**H2AJ, Histone H2A.J, Homo sapiens [Q9BTM1]**

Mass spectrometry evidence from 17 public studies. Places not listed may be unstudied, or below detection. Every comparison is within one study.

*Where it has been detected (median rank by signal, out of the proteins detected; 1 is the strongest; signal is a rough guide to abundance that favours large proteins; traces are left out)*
placental villi  no. 15 of 3200 (1 study)
placental villi (Homo sapiens with Zika virus)  no. 15 of 3200 (1 study)
semen  no. 120 of 1800 (1 study)
endothelial cells  no. 100 of 1000 (1 study)
MCF7-TR cells  no. 160 of 1300 (1 study)
glioma stem cells  no. 750 of 3600 (1 study)
Hs 578T cells  no. 940 of 5500 (1 study)
MRC-5 cells (Homo sapiens with Simian adenovirus Y25 with Severe acute respiratory syndrome coronavirus 2)  no. 1300 of 5900 (1 study)
luminal progenitor cells  no. 1300 of 5800 (1 study)
perirhinal cortex  no. 1300 of 4900 (1 study)
MRC-5 cells  no. 1500 of 5900 (1 study)
CA1 region of hippocampus  no. 1500 of 5300 (1 study)
hippocampus  no. 1600 of 5300 (1 study)
nasal epithelium ALI culture  no. 1800 of 4300 (1 study)
nasal epithelium ALI culture (Homo sapiens with Severe acute respiratory syndrome coronavirus 2)  no. 1800 of 4300 (1 study)
entorhinal cortex  no. 2000 of 4800 (1 study)
breast tumor  no. 3200 of 6700 (1 study)

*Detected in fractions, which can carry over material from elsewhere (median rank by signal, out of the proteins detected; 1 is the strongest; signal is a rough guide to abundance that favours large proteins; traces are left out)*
liver, RIPA-insoluble fraction  no. 52 of 1600 (1 study)
Jurkat cells, extracellular vesicles  no. 60 of 1600 (1 study)
glioblastoma cells, culture medium  no. 390 of 2300 (1 study)
naive pluripotent stem cells, chromatin  no. 720 of 5600 (1 study)

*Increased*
COVID-19 patients vs healthy controls [high-abundance-protein-depleted serum from adult humans]: 1.9x (n=7)

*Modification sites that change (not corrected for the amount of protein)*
K125 acetylation (Q9BTM1): KANSL2 overexpression vs empty-vector control [human NCI-H929 multiple myeloma cells]: 1.9x lower (n=4)